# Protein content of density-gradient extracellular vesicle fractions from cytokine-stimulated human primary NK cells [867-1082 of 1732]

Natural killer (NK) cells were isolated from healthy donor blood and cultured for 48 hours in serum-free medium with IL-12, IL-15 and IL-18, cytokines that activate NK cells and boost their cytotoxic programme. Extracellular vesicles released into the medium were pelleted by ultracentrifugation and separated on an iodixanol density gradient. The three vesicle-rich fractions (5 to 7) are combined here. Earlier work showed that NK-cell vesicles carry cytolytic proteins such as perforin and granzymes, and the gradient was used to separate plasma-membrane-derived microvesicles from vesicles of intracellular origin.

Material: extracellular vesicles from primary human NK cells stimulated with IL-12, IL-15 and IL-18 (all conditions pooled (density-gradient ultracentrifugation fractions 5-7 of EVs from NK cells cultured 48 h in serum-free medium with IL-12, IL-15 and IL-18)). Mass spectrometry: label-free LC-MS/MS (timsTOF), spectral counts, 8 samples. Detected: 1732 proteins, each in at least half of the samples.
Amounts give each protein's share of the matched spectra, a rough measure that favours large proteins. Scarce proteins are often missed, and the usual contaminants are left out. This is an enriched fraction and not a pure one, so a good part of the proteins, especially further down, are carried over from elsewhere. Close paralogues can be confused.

rank,symbol,description,amount (%),found in
867,PROCR,Endothelial protein C receptor,0.03,5/8
868,AKR7A2,Aflatoxin B1 aldehyde reductase member 2,0.03,7/8
869,TARDBP,TAR DNA-binding protein 43,0.03,7/8
870,HLA-DRB1,"HLA class II histocompatibility antigen, DRB1 beta chain",0.03,8/8
871,OAS2,2'-5'-oligoadenylate synthase 2,0.03,7/8
872,CPQ,Carboxypeptidase Q,0.029,4/8
873,OAS3,2'-5'-oligoadenylate synthase 3,0.029,7/8
874,DDX46,Probable ATP-dependent RNA helicase DDX46,0.029,7/8
875,SMC1A,Structural maintenance of chromosomes protein 1A,0.029,5/8
876,SSR4,Translocon-associated protein subunit delta,0.029,7/8
877,COPS4,COP9 signalosome complex subunit 4,0.029,6/8
878,EHBP1L1,EH domain-binding protein 1-like protein 1,0.029,7/8
879,TNPO3,Transportin-3,0.029,7/8
880,RPL19,Large ribosomal subunit protein eL19,0.029,8/8
881,LIG1,DNA ligase 1,0.029,7/8
882,GLUD1,"Glutamate dehydrogenase 1, mitochondrial",0.029,7/8
883,PDS5B,Sister chromatid cohesion protein PDS5 homolog B,0.029,7/8
884,RTN4,Reticulon-4,0.029,8/8
885,CD3E,T-cell surface glycoprotein CD3 epsilon chain,0.029,5/8
886,SLC25A5,ADP/ATP translocase 2,0.029,6/8
887,PTPRE,Receptor-type tyrosine-protein phosphatase epsilon,0.029,7/8
888,NMT1,Glycylpeptide N-tetradecanoyltransferase 1,0.029,6/8
889,POLR1C,DNA-directed RNA polymerases I and III subunit RPAC1,0.029,7/8
890,SRGAP2,SLIT-ROBO Rho GTPase-activating protein 2,0.029,5/8
891,PSMB3,Proteasome subunit beta type-3,0.029,7/8
892,PSMB2,Proteasome subunit beta type-2,0.029,7/8
893,GMPPB,Mannose-1-phosphate guanylyltransferase catalytic subunit beta,0.029,7/8
894,LMAN1,Protein ERGIC-53,0.029,7/8
895,SNX17,Sorting nexin-17,0.029,7/8
896,MYBBP1A,Myb-binding protein 1A,0.029,7/8
897,PHB2,Prohibitin-2,0.029,7/8
898,POLR1A,DNA-directed RNA polymerase I subunit RPA1,0.029,6/8
899,MOGS,Mannosyl-oligosaccharide glucosidase,0.029,5/8
900,PTPN7,Tyrosine-protein phosphatase non-receptor type 7,0.029,7/8
901,LAG3,Lymphocyte activation gene 3 protein,0.029,5/8
902,THOC2,THO complex subunit 2,0.028,4/8
903,EMG1,Ribosomal RNA small subunit methyltransferase NEP1,0.028,8/8
904,HLA-DQA1,"HLA class II histocompatibility antigen, DQ alpha 1 chain",0.028,5/8
905,GOT1,"Aspartate aminotransferase, cytoplasmic",0.028,4/8
906,IL1RAP,Interleukin-1 receptor accessory protein,0.028,7/8
907,PURA,Transcriptional activator protein Pur-alpha,0.028,7/8
908,YWHAG,14-3-3 protein gamma,0.028,6/8
909,VPS37B,Vacuolar protein sorting-associated protein 37B,0.028,4/8
910,PPP1R18,Phostensin,0.028,6/8
911,PRKD2,Serine/threonine-protein kinase D2,0.028,7/8
912,SRRT,Serrate RNA effector molecule homolog,0.028,7/8
913,SRSF10,Serine/arginine-rich splicing factor 10,0.028,7/8
914,RAB10,Ras-related protein Rab-10,0.028,8/8
915,GZMK,Granzyme K,0.028,8/8
916,ADAR,Double-stranded RNA-specific adenosine deaminase,0.028,7/8
917,SPP2,Secreted phosphoprotein 24,0.028,5/8
918,TRADD,Tumor necrosis factor receptor type 1-associated DEATH domain protein,0.028,7/8
919,PSME3,Proteasome activator complex subunit 3,0.028,8/8
920,PPP2R1B,Serine/threonine-protein phosphatase 2A 65 kDa regulatory subunit A beta isoform,0.028,8/8
921,PDGFRB,Platelet-derived growth factor receptor beta,0.028,8/8
922,CAPZA2,F-actin-capping protein subunit alpha-2,0.028,7/8
923,LRRC59,Leucine-rich repeat-containing protein 59,0.028,8/8
924,TUBB4A,Tubulin beta-4A chain,0.028,8/8
925,ANTXR2,Anthrax toxin receptor 2,0.028,6/8
926,GZMM,Granzyme M,0.027,8/8
927,SLC2A1,"Solute carrier family 2, facilitated glucose transporter member 1",0.027,7/8
928,YWHAE,14-3-3 protein epsilon,0.027,6/8
929,HDAC2,Histone deacetylase 2,0.027,6/8
930,VPS18,Vacuolar protein sorting-associated protein 18 homolog,0.027,6/8
931,HAT1,Histone acetyltransferase type B catalytic subunit,0.027,6/8
932,RRAS,Ras-related protein R-Ras,0.027,7/8
933,CEACAM1,Cell adhesion molecule CEACAM1,0.027,7/8
934,USP39,Ubiquitin carboxyl-terminal hydrolase 39,0.027,5/8
935,CRISP3,Cysteine-rich secretory protein 3,0.027,5/8
936,EXOC1,Exocyst complex component 1,0.027,8/8
937,PTPRG,Receptor-type tyrosine-protein phosphatase gamma,0.027,5/8
938,DTX3L,E3 ubiquitin-protein ligase DTX3L,0.027,8/8
939,SNRPD2,Small nuclear ribonucleoprotein Sm D2,0.027,7/8
940,PTBP1,Polypyrimidine tract-binding protein 1,0.027,7/8
941,CARMIL2,"Capping protein, Arp2/3 and myosin-I linker protein 2",0.027,5/8
942,PMVK,Phosphomevalonate kinase,0.027,8/8
943,SH2D1A,SH2 domain-containing protein 1A,0.027,8/8
944,APOF,Apolipoprotein F,0.027,7/8
945,SHKBP1,SH3KBP1-binding protein 1,0.026,5/8
946,RPL28,Large ribosomal subunit protein eL28,0.026,8/8
947,C16orf54,Transmembrane protein C16orf54,0.026,6/8
948,IGFLR1,IGF-like family receptor 1,0.026,6/8
949,WDR11,WD repeat-containing protein 11,0.026,6/8
950,ARHGDIA,Rho GDP-dissociation inhibitor 1,0.026,7/8
951,RPS10,Small ribosomal subunit protein eS10,0.026,8/8
952,PHPT1,14 kDa phosphohistidine phosphatase,0.026,8/8
953,ARL8A,ADP-ribosylation factor-like protein 8A,0.026,7/8
954,MSH2,DNA mismatch repair protein Msh2,0.026,6/8
955,EXOC8,Exocyst complex component 8,0.026,7/8
956,ADSS2,Adenylosuccinate synthetase isozyme 2,0.026,7/8
957,MYO9B,Unconventional myosin-IXb,0.026,6/8
958,ACTC1/ACTA1,"Actin, alpha cardiac muscle 1",0.026,7/8
959,CDK11B,Cyclin-dependent kinase 11B,0.026,7/8
960,CYFIP1,Cytoplasmic FMR1-interacting protein 1,0.026,5/8
961,VAMP2,Vesicle-associated membrane protein 2,0.026,5/8
962,ELAVL1,ELAV-like protein 1,0.026,6/8
963,S100A6,Protein S100-A6,0.026,6/8
964,SNAP23,Synaptosomal-associated protein 23,0.026,6/8
965,DHRS7,Dehydrogenase/reductase SDR family member 7,0.026,7/8
966,RAB5A,Ras-related protein Rab-5A,0.026,7/8
967,INTS3,Integrator complex subunit 3,0.026,4/8
968,PSMA1,Proteasome subunit alpha type-1,0.026,5/8
969,MYG1,MYG1 exonuclease,0.025,7/8
970,TNIP1,TNFAIP3-interacting protein 1,0.025,4/8
971,SRSF7,Serine/arginine-rich splicing factor 7,0.025,8/8
972,HLA-DPB1,"HLA class II histocompatibility antigen, DP beta 1 chain",0.025,5/8
973,LAIR1,Leukocyte-associated immunoglobulin-like receptor 1,0.025,6/8
974,HAVCR2,Hepatitis A virus cellular receptor 2,0.025,4/8
975,RAB35,Ras-related protein Rab-35,0.025,4/8
976,PSMA6,Proteasome subunit alpha type-6,0.025,6/8
977,PSMG2,Proteasome assembly chaperone 2,0.025,7/8
978,YWHAB,14-3-3 protein beta/alpha,0.025,7/8
979,GAPVD1,GTPase-activating protein and VPS9 domain-containing protein 1,0.025,6/8
980,MMS19,MMS19 nucleotide excision repair protein homolog,0.025,7/8
981,LRPPRC,"Leucine-rich PPR motif-containing protein, mitochondrial",0.025,5/8
982,RFC4,Replication factor C subunit 4,0.025,4/8
983,RAB8B,Ras-related protein Rab-8B,0.025,8/8
984,ELP1,Elongator complex protein 1,0.025,6/8
985,APOL2,Apolipoprotein L2,0.025,7/8
986,OTUB1,Ubiquitin thioesterase OTUB1,0.025,6/8
987,BZW1,eIF5-mimic protein 2,0.025,8/8
988,SAMD9,Sterile alpha motif domain-containing protein 9,0.025,8/8
989,TUBGCP3,Gamma-tubulin complex component 3,0.025,7/8
990,RPS25,Small ribosomal subunit protein eS25,0.025,8/8
991,CPSF1,Cleavage and polyadenylation specificity factor subunit 1,0.025,6/8
992,NTPCR,Cancer-related nucleoside-triphosphatase,0.025,7/8
993,DAZAP1,DAZ-associated protein 1,0.025,8/8
994,PKN1,Serine/threonine-protein kinase N1,0.025,6/8
995,RPL24,Large ribosomal subunit protein eL24,0.025,6/8
996,UBXN1,UBX domain-containing protein 1,0.025,8/8
997,FHOD1,FH1/FH2 domain-containing protein 1,0.025,5/8
998,DNAJC7,DnaJ homolog subfamily C member 7,0.025,6/8
999,RACGAP1,Rac GTPase-activating protein 1,0.025,7/8
1000,RAD50,DNA repair protein RAD50,0.025,6/8
1001,EIF2B3,Translation initiation factor eIF2B subunit gamma,0.025,7/8
1002,ITGAX,Integrin alpha-X,0.025,4/8
1003,TWF2,Twinfilin-2,0.025,5/8
1004,ATP6V1H,V-type proton ATPase subunit H,0.024,8/8
1005,WDR82,WD repeat-containing protein 82,0.024,8/8
1006,MIF,Macrophage migration inhibitory factor,0.024,8/8
1007,NCSTN,Nicastrin,0.024,7/8
1008,GIT1,ARF GTPase-activating protein GIT1,0.024,7/8
1009,CLUH,Clustered mitochondria protein homolog,0.024,6/8
1010,CNBP,CCHC-type zinc finger nucleic acid binding protein,0.024,7/8
1011,SKIC3,Superkiller complex protein 3,0.024,6/8
1012,ARCN1,Coatomer subunit delta,0.024,7/8
1013,BOLA2,BolA-like protein 2,0.024,8/8
1014,PEF1,Peflin,0.024,8/8
1015,MAPK1,Mitogen-activated protein kinase 1,0.024,7/8
1016,TNPO1,Transportin-1,0.024,6/8
1017,SNRPE,Small nuclear ribonucleoprotein E,0.024,7/8
1018,NAGK,N-acetyl-D-glucosamine kinase,0.024,8/8
1019,ADH5,Alcohol dehydrogenase class-3,0.024,5/8
1020,RALA,Ras-related protein Ral-A,0.024,5/8
1021,GRK6,G protein-coupled receptor kinase 6,0.024,6/8
1022,BAZ1B,Tyrosine-protein kinase BAZ1B,0.024,4/8
1023,ATXN10,Ataxin-10,0.024,7/8
1024,CNOT9,CCR4-NOT transcription complex subunit 9,0.024,7/8
1025,MAPRE1,Microtubule-associated protein RP/EB family member 1,0.024,6/8
1026,CD55,Complement decay-accelerating factor,0.024,4/8
1027,GIMAP1,GTPase IMAP family member 1,0.024,5/8
1028,SNRPD1,Small nuclear ribonucleoprotein Sm D1,0.024,8/8
1029,PRKCQ,Protein kinase C theta type,0.024,4/8
1030,CSF1R,Macrophage colony-stimulating factor 1 receptor,0.024,6/8
1031,CAPNS1,Calpain small subunit 1,0.024,6/8
1032,NAE1,NEDD8-activating enzyme E1 regulatory subunit,0.024,6/8
1033,SHMT1,"Serine hydroxymethyltransferase, cytosolic",0.024,6/8
1034,STX11,Syntaxin-11,0.024,5/8
1035,RPL22,Large ribosomal subunit protein eL22,0.023,8/8
1036,MMP25,Matrix metalloproteinase-25,0.023,6/8
1037,ADGRG3,Adhesion G protein-coupled receptor G3,0.023,6/8
1038,GIMAP7,GTPase IMAP family member 7,0.023,4/8
1039,LANCL1,Glutathione S-transferase LANCL1,0.023,7/8
1040,PSMG1,Proteasome assembly chaperone 1,0.023,8/8
1041,UPP1,Uridine phosphorylase 1,0.023,7/8
1042,EIF5,Eukaryotic translation initiation factor 5,0.023,8/8
1043,NOTCH1,Neurogenic locus notch homolog protein 1,0.023,5/8
1044,NAA50,N-alpha-acetyltransferase 50,0.023,4/8
1045,NPLOC4,Nuclear protein localization protein 4 homolog,0.023,8/8
1046,LIMD2,LIM domain-containing protein 2,0.023,6/8
1047,STK39,STE20/SPS1-related proline-alanine-rich protein kinase,0.023,5/8
1048,GBP2,Guanylate-binding protein 2,0.023,5/8
1049,NUDCD2,NudC domain-containing protein 2,0.023,8/8
1050,UBE3C,Ubiquitin-protein ligase E3C,0.023,7/8
1051,FBL,rRNA 2'-O-methyltransferase fibrillarin,0.023,7/8
1052,GNG2,Guanine nucleotide-binding protein G(I)/G(S)/G(O) subunit gamma-2,0.023,8/8
1053,MPST,3-mercaptopyruvate sulfurtransferase,0.023,7/8
1054,NPTN,Neuroplastin,0.023,7/8
1055,ARPC3,Actin-related protein 2/3 complex subunit 3,0.023,7/8
1056,TXNIP,Thioredoxin-interacting protein,0.023,4/8
1057,IKBKG,NF-kappa-B essential modulator,0.023,7/8
1058,PARK7,Parkinson disease protein 7,0.023,6/8
1059,SRM,Spermidine synthase,0.023,8/8
1060,TRIM21,E3 ubiquitin-protein ligase TRIM21,0.022,7/8
1061,CNTFR,Ciliary neurotrophic factor receptor subunit alpha,0.022,4/8
1062,GET3,ATPase GET3,0.022,8/8
1063,SSB,Lupus La protein,0.022,8/8
1064,UGP2,UTP--glucose-1-phosphate uridylyltransferase,0.022,7/8
1065,COTL1,Coactosin-like protein,0.022,6/8
1066,CBX3,Chromobox protein homolog 3,0.022,6/8
1067,OGA,Protein O-GlcNAcase,0.022,6/8
1068,PLEKHF1,Pleckstrin homology domain-containing family F member 1,0.022,6/8
1069,RPL38,Large ribosomal subunit protein eL38,0.022,7/8
1070,GMIP,GEM-interacting protein,0.022,8/8
1071,ARHGAP4,Rho GTPase-activating protein 4,0.022,5/8
1072,RBBP7,Histone-binding protein RBBP7,0.022,4/8
1073,DSTN,Destrin,0.022,6/8
1074,MAP2K4,Dual specificity mitogen-activated protein kinase kinase 4,0.022,7/8
1075,LRBA,Lipopolysaccharide-responsive and beige-like anchor protein,0.022,5/8
1076,IMMT,MICOS complex subunit MIC60,0.022,6/8
1077,LBR,Delta(14)-sterol reductase LBR,0.022,8/8
1078,VPS16,Vacuolar protein sorting-associated protein 16 homolog,0.022,6/8
1079,CACYBP,Calcyclin-binding protein,0.022,8/8
1080,PTBP3,Polypyrimidine tract-binding protein 3,0.022,7/8
1081,EIF3H,Eukaryotic translation initiation factor 3 subunit H,0.022,6/8
1082,CYRIB,CYFIP-related Rac1 interactor B,0.022,6/8